ELMO2 Engulfment and cell motility 2, Chlorocebus sabaeus

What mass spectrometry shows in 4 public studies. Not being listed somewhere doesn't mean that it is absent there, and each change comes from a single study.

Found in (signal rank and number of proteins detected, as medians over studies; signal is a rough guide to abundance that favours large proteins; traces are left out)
  Vero E6 cells  rank 1900 of 6100 (1 study)
  Vero E6 cells (Chlorocebus sabaeus with Severe acute respiratory syndrome coronavirus 2)  rank 1800 of 4400 (3 studies, 1600 to 1900)
  COS-7 cells  rank 2800 of 7900 (1 study)